## NCU07012, SH3 domain-containing protein in Neurospora crassa

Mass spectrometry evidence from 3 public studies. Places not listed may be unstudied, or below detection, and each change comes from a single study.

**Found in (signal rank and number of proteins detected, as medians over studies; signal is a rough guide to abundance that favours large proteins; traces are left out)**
conidia: rank 820 of 3600 (1 study)
mycelium: rank 920 of 3600 (1 study)
cultured cells: rank 1200 of 3200 (2 studies, 740 to 1600)